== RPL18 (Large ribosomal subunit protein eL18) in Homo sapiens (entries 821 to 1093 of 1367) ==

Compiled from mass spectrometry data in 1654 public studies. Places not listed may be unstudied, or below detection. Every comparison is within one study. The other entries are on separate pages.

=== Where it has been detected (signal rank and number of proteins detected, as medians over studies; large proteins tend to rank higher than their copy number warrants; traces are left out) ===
  bronchial epithelial cells (Homo sapiens with Severe acute respiratory syndrome coronavirus 2): no. 1200 of 5400 (1 study)
  umbilical cord blood: no. 760 of 2200 (1 study)
  RT-112 cells: no. 830 of 2600 (2 studies, 170 to 1500)
  Huh7 cells (Homo sapiens with SARS coronavirus): no. 1300 of 6500 (1 study)
  synovial membrane: no. 1400 of 7000 (1 study)
  visceral adipose tissue: no. 800 of 2400 (2 studies, 520 to 1100)
  Tig120 fibroblasts: no. 970 of 3500 (1 study)
  outer annulus fibrosus: no. 640 of 1500 (1 study)
  Hs68 cells: no. 560 of 1200 (1 study)
  skeletal muscle: no. 850 of 2600 (12 studies, middle half 680 to 1000)
  kidney: no. 920 of 3000 (7 studies, 170 to 1200)
  blood: no. 990 of 3400 (1 study)
  bronchial epithelial cells (Homo sapiens with Severe acute respiratory syndrome-related coronavirus): no. 1300 of 5400 (1 study)
  acute myeloid leukemia cells: no. 1100 of 4300 (1 study)
  internal thoracic artery endothelial cells: no. 950 of 3000 (1 study)
  infrarenal aorta: no. 840 of 2300 (1 study)
  myospheres: no. 870 of 2500 (1 study)
  temporal cortex: no. 1200 of 4800 (2 studies, 1100 to 1400)
  iPSC-derived retinal pigment epithelium: no. 1500 of 7600 (1 study)
  white matter: no. 980 of 3100 (4 studies, 560 to 2200)
  lymphoblastoid cells: no. 1100 of 3600 (2 studies, 820 to 1300)
  GSC456 glioblastoma stem cells: no. 1500 of 7000 (1 study)
  craniopharyngioma: no. 1100 of 3600 (1 study)
  midbrain organoids: no. 1400 of 6300 (1 study)
  skeletal muscle organoids: no. 550 of 920 (1 study)
  U1 cells (Homo sapiens with Human immunodeficiency virus 1): no. 1500 of 6400 (1 study)
  dermis: no. 930 of 2500 (2 studies, 450 to 1400)
  cancer cell lines: no. 1600 of 6900 (2 studies, 980 to 2200)
  neural stem cell spheroids: no. 970 of 2600 (1 study)
  muscle-tendon tissue: no. 1000 of 3000 (1 study)
  follicular fluid: no. 600 of 980 (1 study)
  naive pluripotent stem cells: no. 1300 of 4300 (1 study)
  occipital cortex: no. 1200 of 3800 (1 study)
  retina: no. 1200 of 4100 (2 studies, 860 to 1600)
  1411H cells: no. 910 of 2100 (1 study)
  NCI-H1568 cells: no. 1700 of 7200 (1 study)
  mesangial cells: no. 1700 of 6800 (1 study)
  gingival crevicular fluid (Homo sapiens with microbial community): no. 1000 of 2500 (1 study)
  entorhinal cortex: no. 1400 of 4800 (1 study)
  medulla oblongata: no. 1100 of 2900 (1 study)
  iris: no. 1100 of 2800 (1 study)
  neutrophils: no. 1200 of 3100 (4 studies, 490 to 1800)
  sputum: no. 990 of 2200 (2 studies, 490 to 1500)
  prefrontal cortex: no. 1500 of 5000 (2 studies, 870 to 2200)
  LM2 cells: no. 1900 of 7400 (1 study)
  BJ fibroblasts: no. 1100 of 2500 (1 study)
  K029A cells: no. 1800 of 6600 (1 study)
  lymph node perfusate: no. 860 of 1500 (1 study)
  occipital artery: no. 1500 of 4200 (1 study)
  adrenal medulla: no. 1100 of 2400 (1 study)
  skeletal muscle fibers: no. 1200 of 2400 (5 studies, 900 to 2200)
  nasal secretions: no. 890 of 1400 (1 study)
  dorsolateral prefrontal cortex: no. 1300 of 2800 (1 study)
  kidney tubulointerstitium: no. 2000 of 6800 (1 study)
  MCF7 and T47D cells: no. 2100 of 7400 (1 study)
  embryoid bodies: no. 2100 of 7200 (1 study)
  temporal artery: no. 1600 of 4200 (1 study)
  temporal lobe: no. 1500 of 3800 (1 study)
  bile: no. 1100 of 2000 (2 studies, 990 to 1300)
  OCI-Ly1 cells: no. 2200 of 7900 (1 study)
  uterine fluid: no. 1200 of 2400 (1 study)
  frontal cortex: no. 1600 of 3900 (4 studies, 510 to 2700)
  SGBS preadipocytes: no. 1300 of 2600 (1 study)
  retinal pigment epithelium: no. 2200 of 7100 (1 study)
  pleura: no. 2000 of 5500 (1 study)
  carotid artery: no. 1200 of 2200 (1 study)
  HCA2 fibroblasts: no. 1200 of 2000 (1 study)
  PANC-1 and stellate cell co-culture: no. 1200 of 2000 (1 study)
  hepatocyte-like cells: no. 1600 of 3300 (1 study)
  SW1710 cells: no. 1400 of 2500 (1 study)
  mammary xenograft tumor (Homo sapiens with Mus musculus): no. 2800 of 8100 (1 study)
  VM-Cub-1 cells: no. 1600 of 2400 (1 study)
  HFF cells infected with parasites (Toxoplasma gondii with Homo sapiens): no. 2200 of 4000 (1 study)

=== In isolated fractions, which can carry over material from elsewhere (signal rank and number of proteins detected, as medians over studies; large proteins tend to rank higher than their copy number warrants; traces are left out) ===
  HEK293F cells, sucrose cushion pellet: no. 6 of 2000 (1 study)
  mammary epithelial cells, ribosomes: no. 4 of 880 (1 study)
  virions (Zaire ebolavirus with Homo sapiens): no. 15 of 3300 (1 study)
  HEK293 cells, Sarkosyl-soluble fraction: no. 17 of 3300 (1 study)
  engineered vascular tissue, ECM-enriched extract (guanidine): no. 34 of 7800 (1 study)
  BEAS-2B cells, cytoplasm: no. 25 of 3800 (1 study)
  HEK293 cells, polysome fractions 9-10: no. 25 of 2900 (1 study)
  HEK293F cells, cytoplasm: no. 36 of 5700 (1 study)
  HEK293 cells, polysome fractions 11-20: no. 25 of 2300 (1 study)
  NGP cells, plasma membrane: no. 39 of 5500 (1 study)
  Expi293F cells, ribosomes: no. 11 of 410 (1 study)
  rhabdomyosarcoma cells, membranes: no. 47 of 4500 (1 study)
  BEAS-2B cells, nucleus: no. 46 of 3600 (1 study)
  HEK293F cells, microsomes: no. 46 of 3500 (1 study)
  MM.1S cells, cell surface: no. 42 of 2900 (1 study)
  MDA-MB-231 cells, nucleus: no. 53 of 4600 (1 study)
  U2OS cells, microtubule-enriched residue: no. 42 of 2800 (1 study)
  K562 cells, extracellular vesicles: no. 36 of 1700 (2 studies, 30 to 43)
  SH-SY5Y cells, plasma membrane: no. 64 of 4600 (1 study)
  RT4 cells, amyloid fraction: no. 34 of 1300 (1 study)
  iPSC-derived cardiac fibroblast matrix, decellularized extracellular matrix: no. 73 of 5700 (1 study)
  A549 cells, early endosomes (Homo sapiens with Influenza A virus): no. 83 of 7400 (1 study)
  umbilical vein endothelial cells, mitochondria (Homo sapiens with Acinetobacter baumannii): no. 50 of 2600 (1 study)
  IMR-5 cells, plasma membrane: no. 69 of 4500 (1 study)
  IMR-90 cells, insoluble fraction: no. 88 of 7300 (1 study)
  HEK293T cells, virus-like particles: no. 10 of 93 (1 study)
  BLaER1 cells, chromatin: no. 73 of 4800 (1 study)
  SK-N-BE(2)-C cells, plasma membrane: no. 77 of 4900 (1 study)
  NLF cells, plasma membrane: no. 73 of 4300 (1 study)
  vascular smooth muscle cells, extracellular vesicles: no. 71 of 3900 (1 study)
  AMO-1 cells, cell surface: no. 59 of 2600 (3 studies, 45 to 310)
  T128 cells, cell surface: no. 61 of 2800 (1 study)
  MDA-MB-231 cells, cytosol: no. 80 of 4200 (1 study)
  HT-1197 cells, amyloid fraction: no. 49 of 1500 (1 study)
  fibroblasts, ribosomes: no. 26 of 400 (1 study)
  NB-EBC1 cells, plasma membrane: no. 92 of 5000 (1 study)
  fetal cortex cerebroids, soluble ECM fraction: no. 70 of 2800 (1 study)
  MRC-5 cells, membranes: no. 71 of 2800 (1 study)
  HEK293 cells, extracellular vesicles: no. 38 of 770 (1 study)
  OMM2.5 cells, extracellular vesicles: no. 55 of 1600 (1 study)
  HEK293T cells, extracellular vesicles: no. 68 of 2300 (4 studies, 47 to 360)
  myoblasts, membranes: no. 78 of 3000 (1 study)
  ARH-77 cells, cell surface: no. 72 of 2500 (1 study)
  HEK293T cells, SDS-insoluble fraction: no. 24 of 280 (1 study)
  Huh7 cells, polysomes (Homo sapiens with Dengue virus): no. 43 of 880 (1 study)
  engineered vascular tissue, soluble extract: no. 130 of 8100 (1 study)
  substantia nigra, neuromelanin granules: no. 63 of 1800 (1 study)
  HEK293F cells, nucleus: no. 110 of 5100 (1 study)
  A549 cells, nucleus: no. 59 of 1500 (1 study)
  BEL-1 cells, cell surface: no. 73 of 2300 (1 study)
  U-87 MG cells, histones: no. 27 of 320 (1 study)
  16HBE14o- cells, microvesicles: no. 96 of 3800 (1 study)
  lung, insoluble fraction: no. 58 of 1400 (1 study)
  trophectoderm stem cells, nanovesicles: no. 72 of 2100 (1 study)
  umbilical vein endothelial cells, mitochondria: no. 86 of 2900 (1 study)
  MIA PaCa-2 cells, membranes: no. 79 of 2300 (1 study)
  SK-OV-3 cells, extracellular vesicles: no. 57 of 1200 (1 study)
  ARPE-19 cells, early endosomes: no. 85 of 2600 (1 study)
  SUM159PT cells, lipid droplets: no. 42 of 620 (1 study)
  L363 cells, cell surface: no. 94 of 3000 (1 study)
  NCI-H358 tumoroids, extracellular matrix extract: no. 91 of 2500 (1 study)
  HEK293 cells, exported nanoparticle-condensate complexes: no. 92 of 2500 (1 study)
  HL-60 cells, nucleus: no. 79 of 1900 (1 study)
  16HBE14o- cells, microvesicles (Homo sapiens with Mycobacteroides abscessus): no. 120 of 4500 (1 study)
  MT-2 cells, culture medium (Homo sapiens with human T-lymphotropic virus 1): no. 54 of 830 (1 study)
  endometrial tumor, extracellular vesicles: no. 57 of 900 (1 study)
  THP-1 macrophages, lipid droplets: no. 76 of 1600 (1 study)
  NCCIT cells, membranes: no. 120 of 3400 (1 study)
  MDA-MB-231 cells, membranes: no. 130 of 4300 (1 study)
  Huh7 cells, polysomes (Homo sapiens with Poliovirus): no. 64 of 990 (1 study)
  U2OS cells, nucleus: no. 100 of 2300 (2 studies, 80 to 120)
  activated naive B cells, organelles: no. 45 of 470 (1 study)
  kidney organoids, cellular fraction: no. 130 of 4100 (1 study)
  Huh7 cells, polysomes: no. 66 of 990 (1 study)
  MCF-7 cells, extracellular vesicles: no. 98 of 2100 (3 studies, 43 to 390)
  NBL-S cells, plasma membrane: no. 150 of 4800 (1 study)
  KBM-7 cells, chromatin: no. 120 of 3200 (1 study)
  glioblastoma cells, mitochondria-associated membranes: no. 190 of 7500 (1 study)
  HEK293F cells, cytosol: no. 120 of 2900 (1 study)
  C91/PL cells, virions (Homo sapiens with Human T-lymphotropic virus 1): no. 100 of 2100 (1 study)
  A549 cells, late endosomes (Homo sapiens with Influenza A virus): no. 190 of 7200 (1 study)
  AC16 cells, extracellular vesicles: no. 100 of 2000 (1 study)
  SK-N-AS cells, plasma membrane: no. 150 of 4400 (1 study)
  ARPE-19 cells, late endosomes: no. 110 of 2400 (1 study)
  Huh7 cells, polysomes (Homo sapiens with Zika virus): no. 71 of 960 (1 study)
  foreskin fibroblasts, cytoplasm: no. 180 of 5900 (1 study)
  liver, microsomes: no. 140 of 3800 (1 study)
  MOLM-14 cells, extracellular vesicles: no. 130 of 2800 (1 study)
  HEK293T cells, microsomes: no. 190 of 6400 (1 study)
  HAP1 cells, mitochondria: no. 130 of 2700 (1 study)
  H1299 cells, nuclear inclusions: no. 140 of 3300 (1 study)
  kidney organoids, extracellular matrix: no. 140 of 3500 (1 study)
  KOPN-8 cells, cell surface: no. 110 of 2100 (1 study)
  K562 cells, mitochondria soluble fraction: no. 120 of 2200 (1 study)
  HEK293 cells, chromatin: no. 170 of 4500 (1 study)
  naive pluripotent stem cells, chromatin: no. 190 of 5600 (1 study)
  SH-SY5Y cells, extracellular neuromelanin-like granules: no. 110 of 1900 (1 study)
  LAPC-4 cells, extracellular vesicles: no. 190 of 5600 (1 study)
  A3.01 cells, extracellular vesicles: no. 70 of 770 (1 study)
  endothelial cells, extracellular vesicles: no. 89 of 1100 (1 study)
  RPE1 cells, DNA-protein cross-links: no. 130 of 2200 (1 study)
  cingulate gyrus, sarkosyl-insoluble fraction: no. 89 of 1100 (1 study)
  C-33 A cells, cytoplasm: no. 130 of 2300 (1 study)
  neuroblastoma xenograft, plasma membrane: no. 180 of 4300 (1 study)
  U2OS cells, SDS-insoluble fraction: no. 87 of 1000 (1 study)
  neuroblastoma tumoroids, culture medium: no. 99 of 1200 (1 study)
  Kelly cells, plasma membrane: no. 170 of 3400 (1 study)
  iPSC-derived astrocytes, extracellular vesicles (Homo sapiens with JC polyomavirus): no. 170 of 3600 (1 study)
  U2OS cells, mitochondria-enriched membranes: no. 180 of 3900 (1 study)
  induced pluripotent stem cells, mitochondria-enriched membranes: no. 170 of 3300 (1 study)
  HCT116 cells, membranes: no. 160 of 3100 (2 studies, 120 to 200)
  activated naive B cells, cytoplasm: no. 69 of 560 (1 study)
  myeloma plasma cells, cell surface: no. 130 of 2000 (1 study)
  HCT116 cells, nucleus: no. 180 of 3500 (3 studies)
  BV-173 cells, cell surface: no. 150 of 2500 (1 study)
  HCT116 cells, cytoplasm: no. 170 of 3200 (1 study)
  metastatic melanoma tissue, extracellular vesicles: no. 240 of 6000 (1 study)
  KE-37 cells, centrosomes: no. 170 of 3000 (1 study)
  HEK293T cells, mitoribosomes: no. 76 of 580 (1 study)
  activated naive B cells, membranes: no. 54 of 290 (1 study)
  SH-SY5Y cells, cell surface: no. 160 of 2300 (1 study)
  MDA-MB-231 cells, extracellular vesicles: no. 160 of 1900 (5 studies, 55 to 410)
  RL95-2 cells, extracellular vesicles: no. 140 of 1400 (1 study)
  foreskin fibroblasts, nucleus: no. 240 of 4500 (1 study)
  RPMI 8226 cells, cell surface: no. 200 of 2900 (2 studies, 87 to 310)
  HPDE6-C7 cells, cell-derived extracellular matrix: no. 90 of 570 (1 study)
  SU-DHL-5 cells, chromatin: no. 220 of 3400 (1 study)
  RS4;11 cells, cell surface: no. 200 of 2600 (1 study)
  K562 cells, mitochondria insoluble fraction: no. 210 of 2700 (1 study)
  prostate cancer cells, culture medium: no. 240 of 3600 (2 studies, 40 to 440)
  apoptotic bodies, extracellular vesicles: no. 200 of 2200 (1 study)
  cardiac progenitor cells, extracellular vesicles: no. 120 of 880 (1 study)
  EBV B lymphoblastoid cells, cell surface: no. 220 of 2700 (1 study)
  placental mesenchymal stromal cells, extracellular vesicles: no. 130 of 880 (1 study)
  frontal cortex, sarkosyl-insoluble fraction: no. 200 of 2100 (1 study)
  coronary artery endothelial cells, nucleus: no. 150 of 1200 (1 study)
  KG-1a cells, SMA-resistant membranes: no. 230 of 2700 (1 study)
  U2OS cells, chromatin: no. 270 of 3600 (2 studies, 79 to 460)
  cerebellum, extracellular matrix: no. 90 of 390 (1 study)
  HepaRG cells, culture medium: no. 120 of 640 (1 study)
  LoVo cells, extracellular vesicles: no. 210 of 2000 (1 study)
  prefrontal cortex, small extracellular vesicles: no. 110 of 510 (1 study)
  fibroblasts, mitochondria-enriched membranes: no. 270 of 3100 (1 study)
  endothelial cells, soluble fraction: no. 110 of 530 (1 study)
  SEM cells, cell surface: no. 240 of 2400 (1 study)
  Huh7 cells, cytoplasm: no. 370 of 5700 (1 study)
  AGS cells, extracellular vesicles (Homo sapiens with Helicobacter pylori): no. 200 of 1600 (1 study)
  HCT116 cells, mitochondria: no. 260 of 2700 (1 study)
  virions (Human betaherpesvirus 5 with Homo sapiens): no. 240 of 2300 (2 studies, 110 to 370)
  HT-29 cells, extracellular vesicles: no. 250 of 2300 (1 study)
  H69AR cells, membranes: no. 150 of 830 (1 study)
  Jurkat cells, SMA-resistant membranes: no. 200 of 1500 (1 study)
  brain tumor, extracellular matrix: no. 96 of 340 (1 study)
  REH cells, cell surface: no. 250 of 2300 (1 study)
  AGS cells, extracellular vesicles: no. 200 of 1400 (1 study)
  liver, low-speed pellet: no. 320 of 3600 (1 study)
  fetal cortex cerebroids, insoluble extracellular matrix fraction: no. 270 of 2500 (1 study)
  YTS-1 cells, extracellular vesicles: no. 110 of 410 (1 study)
  trophectoderm stem cells, cell surface: no. 170 of 1000 (1 study)
  PLB-985 cells, extracellular vesicles (Homo sapiens with Aspergillus fumigatus): no. 210 of 1500 (1 study)
  iPSC-derived motor neurons, synaptosomes: no. 320 of 3300 (1 study)
  PNT2 cells, membranes: no. 300 of 3000 (1 study)
  natural killer cells, extracellular vesicles: no. 150 of 700 (1 study)
  cerebral cortex, microvessels: no. 440 of 6100 (1 study)
  SK-BR-3 cells, membranes: no. 280 of 2500 (1 study)
  SupT1 cells, virions (Homo sapiens with Human immunodeficiency virus 1): no. 110 of 370 (1 study)
  PLB-985 cells, extracellular vesicles: no. 220 of 1500 (1 study)
  HUVEC, extracellular vesicles (Homo sapiens with Zika virus): no. 150 of 660 (1 study)
  T24 cells, extracellular matrix: no. 180 of 880 (1 study)
  Jurkat cells, extracellular vesicles: no. 330 of 3100 (2 studies, 220 to 440)
  fibroblasts, organelles: no. 490 of 6700 (1 study)
  glomerulus, extracellular matrix-enriched fraction: no. 200 of 1100 (1 study)
  breast fibroblasts, extracellular vesicles: no. 200 of 1100 (1 study)
  lung adenocarcinoma cell lines, membranes: no. 280 of 2200 (1 study)
  hippocampus, extracellular matrix: no. 140 of 500 (1 study)
  SUP-B15 cells, cell surface: no. 300 of 2300 (1 study)
  16HBE14o- cells, extracellular vesicles: no. 180 of 830 (1 study)
  brain microvascular endothelial cells, extracellular vesicles (Homo sapiens with Escherichia coli): no. 220 of 1200 (1 study)
  HEK293 cells, cytosol: no. 290 of 2200 (2 studies, 240 to 340)
  brain microvascular endothelial cells, extracellular vesicles: no. 300 of 2200 (2 studies, 120 to 480)
  HEK293 cells, nucleoplasm: no. 390 of 3700 (2 studies, 270 to 510)
  fibroblasts, organelles (Homo sapiens with Murine respirovirus): no. 530 of 6700 (1 study)
  T cells, extracellular vesicles: no. 150 of 560 (1 study)
  TOM-1 cells, cell surface: no. 320 of 2300 (1 study)
  THP-1 cells, culture medium: no. 290 of 2000 (1 study)
  REH cells, nucleus: no. 250 of 1400 (1 study)
  HCT116 cells, extracellular vesicles: no. 280 of 1800 (1 study)
  kidney tubulointerstitium, extracellular matrix-enriched fraction: no. 260 of 1500 (1 study)
  OE21 cells, culture medium: no. 240 of 1200 (1 study)
  Ewing sarcoma xenograft tumors, plasma membrane (Homo sapiens with Mus musculus): no. 290 of 1800 (1 study)
  breast cancer bone metastatic cells, Dact1 condensates: no. 220 of 1100 (1 study)
  HaCaT cells, culture medium: no. 250 of 1300 (1 study)
  iPSC-derived astrocytes, extracellular vesicles: no. 440 of 3600 (1 study)
  HL-60 cells, SMA-resistant membranes: no. 270 of 1400 (1 study)
  HCT116 cells, nucleoli: no. 230 of 970 (1 study)
  PC-3 cells, extracellular vesicles: no. 440 of 3600 (1 study)
  pancreatic cancer stem cells, culture medium: no. 280 of 1400 (1 study)
  MDS-L cells, nucleus: no. 360 of 2400 (1 study)
  BJ fibroblasts, protein aggregates: no. 290 of 1500 (1 study)
  HEK293T cells, mitochondria: no. 400 of 2800 (3 studies, 250 to 560)